Title: Trypanosoma cruzi TCDM_13787 (Peptidyl-prolyl cis-trans isomerase)

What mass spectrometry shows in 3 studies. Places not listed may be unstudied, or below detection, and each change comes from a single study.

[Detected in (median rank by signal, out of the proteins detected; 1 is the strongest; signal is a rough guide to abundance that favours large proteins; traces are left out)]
  cultured cells (Trypanosoma cruzi with Rattus norvegicus) | #1100 of 3100 (1 study)
  cultured cells | #1100 of 3200 (3 studies, 750 to 2000)
  cultured cells | #1100 of 1900 (1 study)

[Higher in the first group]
  metacyclic trypomastigotes vs epimastigotes, in Trypanosoma cruzi Sylvio X10 metacyclic trypomastigotes purified from culture vs Trypanosoma cruzi Sylvio X10 epimastigotes from axenic culture: 3.2× (n=4)
  amastigotes vs epimastigotes, in Trypanosoma cruzi Sylvio X10 amastigotes purified from infected H9-C2 cardiomyocyte cultures vs Trypanosoma cruzi Sylvio X10 epimastigotes from axenic culture: 2.6× (n=4)